# prc – Carboxy-terminal protease for penicillin-binding protein 3 in Yersinia pestis [A0A2U2H1V4]

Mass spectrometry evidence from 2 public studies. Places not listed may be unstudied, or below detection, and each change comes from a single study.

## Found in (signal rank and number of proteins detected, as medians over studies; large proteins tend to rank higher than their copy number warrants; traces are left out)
* cultured cells  no. 210 of 1600 (1 study)
* flea proventriculus (Yersinia pestis with Xenopsylla cheopis)  no. 280 of 1300 (1 study)

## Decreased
* Yersinia pestis KIM10+ grown in LB broth at 21 °C to mid-exponential phase | hdfR deletion vs wild type, grown at 21 °C | 1.9-fold (n=5)
* Yersinia pestis KIM10+ grown in LB broth at 37 °C to mid-exponential phase | hdfR deletion vs wild type, grown at 37 °C | 1.8-fold (n=5)